CG15891 (GH18658p) in Drosophila melanogaster

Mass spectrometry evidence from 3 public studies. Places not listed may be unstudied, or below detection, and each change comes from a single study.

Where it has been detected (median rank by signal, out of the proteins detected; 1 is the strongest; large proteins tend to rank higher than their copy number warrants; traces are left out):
testis  rank 1400 of 5700 (1 study)
female reproductive tract  rank 800 of 1700 (1 study)
S2R+ cells  rank 2500 of 4200 (1 study)